RGS7 Regulator of G-protein signaling 7 in Homo sapiens

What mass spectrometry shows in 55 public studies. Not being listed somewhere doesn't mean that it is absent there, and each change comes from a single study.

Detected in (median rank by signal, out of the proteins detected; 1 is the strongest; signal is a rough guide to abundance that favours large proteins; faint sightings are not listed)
temporal cortex — #760 of 4800 (2 studies, 710 to 810)
premotor cortex — #730 of 3700 (1 study)
occipital cortex — #780 of 3800 (1 study)
entorhinal cortex — #900 of 4800 (1 study)
CA1 region of hippocampus — #950 of 5300 (1 study)
perirhinal cortex — #940 of 4900 (1 study)
middle temporal gyrus — #780 of 3200 (1 study)
sensorimotor cortex — #790 of 3200 (1 study)
substantia nigra — #1000 of 5000 (2 studies, 830 to 1200)
cerebral cortex — #1100 of 5500 (5 studies, 890 to 1400)
parietal cortex — #920 of 3700 (1 study)
hippocampal graft (Homo sapiens with Mus musculus) — #1300 of 7600 (1 study)
frontal cortex — #940 of 3500 (6 studies, 710 to 1100)
Purkinje cells — #960 of 3400 (1 study)
temporal lobe — #1000 of 3800 (1 study)
cerebellum — #1100 of 3700 (5 studies, 930 to 2200)
hippocampus — #1200 of 4100 (4 studies, 990 to 1300)
dorsolateral prefrontal cortex — #1100 of 2800 (1 study)
prefrontal cortex — #1500 of 5000 (2 studies, 1000 to 1900)
amygdala — #870 of 1700 (1 study)
white matter — #1600 of 5200 (2 studies, 820 to 2400)
olfactory bulb — #1200 of 2700 (1 study)
cerebellar cortex — #1000 of 1500 (1 study)
iPSC-derived cortical neurons — #1800 of 4600 (1 study)
2-cell embryo — #2200 of 6100 (1 study)
germinal vesicle oocytes — #2300 of 6000 (1 study)
brain — #2100 of 5100 (3 studies, 1000 to 2300)
medulla oblongata — #1700 of 2900 (1 study)
dentate gyrus — #2400 of 4900 (1 study)
glioblastoma tumor — #1900 of 3100 (1 study)
cortical organoids — #2800 of 6100 (1 study)
iPSC-derived neurons — #3600 of 7500 (2 studies, 3100 to 4200)
NCI-H660 cells — #4200 of 9500 (1 study)
induced neurons — #4100 of 8000 (2 studies, 4000 to 4200)
iPSC-derived dopaminergic neurons — #4700 of 8800 (1 study)
TT cells — #4600 of 8100 (1 study)
HEK293 cells — #5700 of 8700 (1 study)
MDA-MB-468 cells — #6800 of 11000 (1 study)

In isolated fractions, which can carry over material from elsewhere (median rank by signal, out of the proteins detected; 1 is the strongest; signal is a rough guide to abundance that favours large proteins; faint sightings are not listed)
cerebral cortex, synaptoneurosomes — #940 of 5400 (1 study)
angular gyrus, sarkosyl-insoluble fraction — #1200 of 7500 (1 study)
angular gyrus, Sarkosyl-soluble fraction — #1200 of 4000 (1 study)

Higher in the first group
cortical organoids (IDMA medium) vs undifferentiated iPSCs — 10-week cortical organoids differentiated from human induced pluripotent stem cells vs human induced pluripotent stem cells (UCLiOO017-A-1 line) — quantified only in IDMA organoid (n=3)
cortical organoids (BrainPhys medium) vs undifferentiated iPSCs — 10-week cortical organoids differentiated from human induced pluripotent stem cells vs human induced pluripotent stem cells (UCLiOO017-A-1 line) — quantified only in BrainPhys organoid (n=3)
doxycycline-induced SPG7 E409Q vs uninduced (DMSO) — human HEK cells with inducible His-tagged SPG7 — 1.5× (n=5)
Ngn2-induced neurons (18 days) vs hiPSCs — human hiPSC-derived Ngn2-induced neurons vs human hiPSCs — 16× (n=2)
day 2 vs day 0 of neuronal differentiation — H9 human embryonic stem cells differentiating into induced neurons by NGN2 induction — 1.8× (n=2)
day 4 vs day 0 of neuronal differentiation — H9 human embryonic stem cells differentiating into induced neurons by NGN2 induction — 2.1× (n=2)
day 6 vs day 0 of neuronal differentiation — H9 human embryonic stem cells differentiating into induced neurons by NGN2 induction — 2.5× (n=2)
day 8 vs day 0 of neuronal differentiation — H9 human embryonic stem cells differentiating into induced neurons by NGN2 induction — 3.3× (n=2); this study has 2 more such comparisons
day 7 of neuronal induction vs undifferentiated iPSCs — human iPSC-derived cells carrying doxycycline-inducible NGN2, cultured feeder-free — quantified only in Day 7 neurons (n=3)
day 14 of neuronal induction vs undifferentiated iPSCs — human iPSC-derived cells carrying doxycycline-inducible NGN2, cultured feeder-free — quantified only in Day 14 neurons (n=3)
differentiated vs undifferentiated, wild type — human SH-SY5Y neuroblastoma cells — quantified only in Diff WT (n=3)

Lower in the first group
cerebral amyloid angiopathy vs non-demented controls (Braak 0-3) — frontal cortex tissue homogenates from human donors — 1.7× (n=5)
miR-34a vs negative control siRNA — human HEK293T cells — 1.3× (n=5)
abasic-modified miR-34a vs negative control siRNA — human HEK293T cells — 1.4× (n=5)

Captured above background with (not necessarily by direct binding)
EPHB6-BirA*-FLAG pull-down vs YFP-BirA*-FLAG control — streptavidin pull-downs from human Flp-In T-REx HEK293 cells expressing BirA* fusion proteins, treated with tetracycline and biotin — quantified only in EPHB6 bait (n=3)
EPHA2-BirA*-FLAG BioID vs YFP-BirA*-FLAG control — streptavidin pull-downs from human HEK293 T-REx cells expressing BirA*-FLAG fusions, induced with tetracycline and treated with biotin — 9.3× (n=3)

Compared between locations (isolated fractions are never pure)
isolated cerebral vessels vs bulk cortical tissue — cortical brain tissue of healthy adult humans — 5.5× lower (n=4)
white matter vs cortex in control brain — laser-microdissected formalin-fixed post-mortem human brain tissue — 5.6× lower (n=3)

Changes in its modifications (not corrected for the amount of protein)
S229 phosphorylation (P49802): 10% serum (10 min) vs untreated — human BT-474 cells — 28× lower (n=4)